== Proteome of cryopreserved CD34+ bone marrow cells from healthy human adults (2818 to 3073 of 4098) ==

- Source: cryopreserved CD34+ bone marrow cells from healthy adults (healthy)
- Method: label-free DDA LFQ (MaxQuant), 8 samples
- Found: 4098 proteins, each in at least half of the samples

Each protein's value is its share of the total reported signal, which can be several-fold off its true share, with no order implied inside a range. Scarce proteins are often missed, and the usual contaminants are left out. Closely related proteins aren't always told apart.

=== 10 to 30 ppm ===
Iron-sulfur clusters transporter ABCB7, mitochondrial (ABCB7); Lysophosphatidylserine lipase ABHD12 (ABHD12); Alpha/beta hydrolase domain-containing protein 17B (ABHD17B); BRISC complex subunit Abraxas 2 (ABRAXAS2); Long-chain-fatty-acid--CoA ligase 4 (ACSL4); Adhesion G protein-coupled receptor E5 (ADGRE5); Adipose-secreted signaling protein (ADISSP); Arf-GAP domain and FG repeat-containing protein 1 (AGFG1); A-kinase anchor protein 17A (AKAP17A); A-kinase anchor protein 8 (AKAP8); RAC-alpha serine/threonine-protein kinase (AKT1); Ankyrin-1 (ANK1); AP-1 complex subunit gamma-like 2 (AP1G2).
AP-3 complex subunit sigma-1 (AP3S1); MICOS complex subunit MIC27 (APOOL); ADP-ribosylation factor-like protein 2 (ARL2); ADP-ribosylation factor-like protein 3 (ARL3); Armadillo repeat-containing protein 8 (ARMC8); V-type proton ATPase subunit d 1 (ATP6V0D1); V-type proton ATPase subunit D (ATP6V1D); Transcriptional regulator ATRX (ATRX); Lipid droplet-regulating VLDL assembly factor AUP1 (AUP1); Dehydrogenase/reductase SDR family member 6 (BDH2); Serine hydrolase BPHL (BPHL); 3'(2'),5'-bisphosphate nucleotidase 1 (BPNT1); Bromodomain-containing protein 3 (BRD3).
Protein BRICK1 (BRK1); TATA-binding protein-associated factor 172 (BTAF1); Caldesmon (CALD1); Probable cysteine--tRNA ligase, mitochondrial (CARS2); 3-oxoacyl-[acyl-carrier-protein] reductase (CBR4); Cyclin-dependent kinase 2 (CDK2); Cyclin-dependent kinase 5 (CDK5); Cyclin-dependent kinase 9 (CDK9); Craniofacial development protein 1 (CFDP1); Protein cholesin (CHLSN); Charged multivesicular body protein 1a (CHMP1A); Cytosolic iron-sulfur assembly component 2B (CIAO2B); CLIP-associating protein 2 (CLASP2).
Mitochondrial disaggregase (CLPB); Lipid scramblase CLPTM1L (CLPTM1L); CCR4-NOT transcription complex subunit 2 (CNOT2); Cytochrome c oxidase assembly factor 3 homolog, mitochondrial (COA3); Collagen alpha-1(XVIII) chain (COL18A1); Cytochrome c oxidase assembly protein COX20, mitochondrial (COX20); Cleavage and polyadenylation specificity factor subunit 4 (CPSF4); Complement receptor type 1 (CR1); Cartilage-associated protein (CRTAP); Lambda-crystallin homolog (CRYL1); Casein kinase I isoform alpha (CSNK1A1); Cystatin-F (CST7); Catenin delta-1 (CTNND1).
CTP synthase 2 (CTPS2); Cullin-4B (CUL4B); Cytochrome b-245 light chain (CYBA); DDB1- and CUL4-associated factor 13 (DCAF13); DDB1- and CUL4-associated factor 7 (DCAF7); Dephospho-CoA kinase domain-containing protein (DCAKD); ATP-dependent RNA helicase DDX24 (DDX24); Probable ATP-dependent RNA helicase DDX52 (DDX52); Derlin-1 (DERL1); Dihydrofolate reductase (DHFR); ATP-dependent DNA/RNA helicase DHX36 (DHX36); Pre-mRNA-splicing factor ATP-dependent RNA helicase PRP16 (DHX38); ATP-dependent RNA helicase DHX8 (DHX8).
DNA methyltransferase 1-associated protein 1 (DMAP1); DnaJ homolog subfamily C member 10 (DNAJC10); DnaJ homolog subfamily C member 17 (DNAJC17); Mitochondrial import inner membrane translocase subunit TIM14 (DNAJC19); DnaJ homolog subfamily C member 2 (DNAJC2); Dedicator of cytokinesis protein 5 (DOCK5); E3 ubiquitin-protein ligase DTX3L (DTX3L); Dual specificity protein phosphatase 23 (DUSP23); Polycomb protein EED (EED); Elongation factor-like GTPase 1 (EFL1); Histone-lysine N-methyltransferase EHMT1 (EHMT1); ELMO domain-containing protein 2 (ELMOD2); Elongator complex protein 1 (ELP1).
ER membrane protein complex subunit 3 (EMC3); Endoplasmic reticulum membrane protein complex subunit 7 (EMC7); Echinoderm microtubule-associated protein-like 3 (EML3); Mammalian ependymin-related protein 1 (EPDR1); Protein FAM50A (FAM50A); Fanconi anemia group I protein (FANCI); F-box only protein 22 (FBXO22); Squalene synthase (FDFT1); FHF complex subunit HOOK interacting protein 2A (FHIP2A); Cyclin-G-associated kinase (GAK); GTPase-activating protein and VPS9 domain-containing protein 1 (GAPVD1); Glutamine amidotransferase-like class 1 domain-containing protein 1 (GATD1); Glycine cleavage system H protein, mitochondrial (GCSH).
DNA replication complex GINS protein PSF3 (GINS3); Guanine nucleotide-binding protein G(I)/G(S)/G(O) subunit gamma-2 (GNG2); Dihydroxyacetone phosphate acyltransferase (GNPAT); Golgi SNAP receptor complex member 2 (GOSR2); GPALPP motifs-containing protein 1 (GPALPP1); Transcription initiation factor IIE subunit beta (GTF2E2); General transcription factor IIH subunit 1 (GTF2H1); General transcription factor 3C polypeptide 2 (GTF3C2); E3 ubiquitin-protein ligase HECTD3 (HECTD3); Protein HGH1 homolog (HGH1); HLA class II histocompatibility antigen, DP beta 1 chain (HLA-DPB1); HLA class I histocompatibility antigen, alpha chain E (HLA-E); Heterogeneous nuclear ribonucleoprotein L-like (HNRNPLL).
Hematopoietic prostaglandin D synthase (HPGDS); Alpha-L-iduronidase (IDUA); Interferon-induced 35 kDa protein (IFI35); NF-kappa-B essential modulator (IKBKG); Integrator complex subunit 10 (INTS10); Integrator complex subunit 11 (INTS11); Integrator complex subunit 13 (INTS13); Integrator complex subunit 2 (INTS2); Iron-sulfur cluster assembly 2 homolog, mitochondrial (ISCA2); Integrin alpha-4 (ITGA4); Inositol 1,4,5-trisphosphate-gated calcium channel ITPR1 (ITPR1); Histone acetyltransferase KAT8 (KAT8); ER lumen protein-retaining receptor 1 (KDELR1).
3-ketodihydrosphingosine reductase (KDSR); Importin subunit alpha-5 (KPNA1); Protein KRI1 homolog (KRI1); Serine beta-lactamase-like protein LACTB, mitochondrial (LACTB); LanC-like protein 2 (LANCL2); Inner nuclear membrane protein Man1 (LEMD3); Legumain (LGMN); Lysophosphatidylcholine acyltransferase 1 (LPCAT1); Leucine-rich repeat and WD repeat-containing protein 1 (LRWD1); U6 snRNA-associated Sm-like protein LSm1 (LSM1); Lanosterol synthase (LSS); Lysophospholipase-like protein 1 (LYPLAL1); m-AAA protease-interacting protein 1, mitochondrial (MAIP1).
Beta-mannosidase (MANBA); Methyl-CpG-binding domain protein 2 (MBD2); Acyl-coenzyme A thioesterase MBLAC2 (MBLAC2); Mediator of RNA polymerase II transcription subunit 1 (MED1); Mediator of RNA polymerase II transcription subunit 24 (MED24); Menin (MEN1); Mesoderm-specific transcript homolog protein (MEST); Transport and Golgi organization protein 1 homolog (MIA3); Mortality factor 4-like protein 1 (MORF4L1); Mitochondrial pyruvate carrier 2 (MPC2); Methylthioribose-1-phosphate isomerase (MRI1); Large ribosomal subunit protein uL22m (MRPL22); Large ribosomal subunit protein uL23m (MRPL23).
Large ribosomal subunit protein mL45 (MRPL45); Large ribosomal subunit protein mL50 (MRPL50); Small ribosomal subunit protein bS1m (MRPS28); Ribosome-recycling factor, mitochondrial (MRRF); Mitochondrial fission regulator 1-like (MTFR1L); Unconventional myosin-Va (MYO5A); Unconventional myosin-IXb (MYO9B); N-alpha-acetyltransferase 25, NatB auxiliary subunit (NAA25); N-alpha-acetyltransferase 50 (NAA50); Glutamine-dependent NAD(+) synthetase (NADSYN1); Nucleoporin NDC1 (NDC1); NADH dehydrogenase [ubiquinone] 1 alpha subcomplex assembly factor 4 (NDUFAF4); NADH dehydrogenase [ubiquinone] 1 beta subcomplex subunit 1 (NDUFB1).
Neudesin (NENF); Transcription factor NF-E2 45 kDa subunit (NFE2); Cysteine desulfurase (NFS1); Nuclear transcription factor Y subunit alpha (NFYA); RNA-binding protein NOB1 (NOB1); Nucleolar complex protein 3 homolog (NOC3L); Cytosolic Fe-S cluster assembly factor NUBP1 (NUBP1); Acyl-coenzyme A diphosphatase NUDT19 (NUDT19); Nucleoporin NUP35 (NUP35); Nuclear RNA export factor 1 (NXF1); Origin recognition complex subunit 3 (ORC3); ORM1-like protein 1 (ORMDL1/ORMDL2); Pterin-4-alpha-carbinolamine dehydratase (PCBD1).
mRNA (2'-O-methyladenosine-N(6)-)-methyltransferase (PCIF1); Pyruvate dehydrogenase protein X component, mitochondrial (PDHX); [Pyruvate dehydrogenase (acetyl-transferring)] kinase isozyme 3, mitochondrial (PDK3); PDZ and LIM domain protein 7 (PDLIM7); Astrocytic phosphoprotein PEA-15 (PEA15); Phosphatidylinositol 3-kinase catalytic subunit type 3 (PIK3C3); Peptidyl-prolyl cis-trans isomerase NIMA-interacting 4 (PIN4); Putative phospholipase B-like 2 (PLBD2); Pleckstrin homology domain-containing family O member 2 (PLEKHO2); RNA-binding protein PNO1 (PNO1); DNA polymerase alpha subunit B (POLA2); DNA-directed RNA polymerase I subunit RPA34 (POLR1G); NADPH--cytochrome P450 reductase (POR).
Suppressor of SWI4 1 homolog (PPAN); Periphilin-1 (PPHLN1); Phosphatidylinositol 3,4,5-trisphosphate-dependent Rac exchanger 1 protein (PREX1); DNA primase small subunit (PRIM1); 5'-AMP-activated protein kinase catalytic subunit alpha-1 (PRKAA1); cAMP-dependent protein kinase catalytic subunit alpha (PRKACA); Periodic tryptophan protein 1 homolog (PWP1); Rab11 family-interacting protein 1 (RAB11FIP1); Ras-related protein Rab-34 (RAB34); Ras-related protein Rab-44 (RAB44); Ras-related protein Rab-8B (RAB8B); Rab-like protein 6 (RABL6); Rap1 GTPase-activating protein 2 (RAP1GAP2).
Retinoblastoma-associated protein (RB1); RNA-binding protein 12B (RBM12B); Retinol-binding protein 4 (RBP4); Recombining binding protein suppressor of hairless (RBPJ); REST corepressor 1 (RCOR1); Retinol dehydrogenase 14 (RDH14); Radixin (RDX); Regulator of G-protein signaling 10 (RGS10); Chaperone Ric-8A (RIC8A); Large ribosomal subunit protein eL37 (RPL37); Small ribosomal subunit protein eS4, Y isoform 1 (RPS4Y1); RNA 3'-terminal phosphate cyclase (RTCA); Sterile alpha motif domain-containing protein 9 (SAMD9).
Ribosome maturation protein SBDS (SBDS); Sec1 family domain-containing protein 2 (SCFD2); Retinoid-inducible serine carboxypeptidase (SCPEP1); N-terminal kinase-like protein (SCYL1); Protein transport protein Sec24D (SEC24D); SH3 domain-binding protein 1 (SH3BP1); Neutral amino acid transporter B(0) (SLC1A5); Mothers against decapentaplegic homolog 2 (SMAD2/SMAD3); Mothers against decapentaplegic homolog 4 (SMAD4); SWI/SNF-related matrix-associated actin-dependent regulator of chromatin subfamily A containing DEAD/H box 1 (SMARCAD1); Synaptosomal-associated protein 29 (SNAP29); Beta-1-syntrophin (SNTB1); 28S rRNA (uridine-N(3))-methyltransferase (SPOUT1).
Spectrin alpha chain, erythrocytic 1 (SPTA1); Serglycin (SRGN); SRSF protein kinase 2 (SRPK2); Serine/arginine-rich splicing factor 4 (SRSF4); Syntaxin-8 (STX8); Polycomb protein SUZ12 (SUZ12); SUZ RNA-binding domain-containing (SZRD1); Threonine--tRNA ligase, mitochondrial (TARS2); Transcription elongation factor A protein-like 3 (TCEAL3/TCEAL5/TCEAL6); Mitochondrial import inner membrane translocase subunit Tim17-B (TIMM17B); Transducin-like enhancer protein 3 (TLE3); Transmembrane emp24 domain-containing protein 1 (TMED1); Transmembrane emp24 domain-containing protein 3 (TMED3).
Transmembrane protein 209 (TMEM209); Transmembrane protein 214 (TMEM214); Toll-interacting protein (TOLLIP); Mitochondrial import receptor subunit TOM34 (TOMM34); TraB domain-containing protein (TRABD); TRAF3-interacting JNK-activating modulator (TRAF3IP3); E3 ubiquitin-protein ligase TRIM33 (TRIM33); Gamma-tubulin complex component 3 (TUBGCP3); Alpha-taxilin (TXLNA); Ubiquitin-conjugating enzyme E2 G2 (UBE2G2); Ubiquilin-2 (UBQLN2); Uracil-DNA glycosylase (UNG); Unhealthy ribosome biogenesis protein 2 homolog (URB2).
U3 small nucleolar RNA-associated protein 6 homolog (UTP6); Vacuolar protein sorting-associated protein 28 homolog (VPS28); WD repeat and FYVE domain-containing protein 1 (WDFY1); pre-mRNA 3' end processing protein WDR33 (WDR33); WAS/WASL-interacting protein family member 1 (WIPF1); YTH domain-containing family protein 2 (YTHDF2); YTH domain-containing family protein 3 (YTHDF3); Zinc finger CCCH domain-containing protein 11A (ZC3H11A); Zinc finger protein ZPR1 (ZPR1).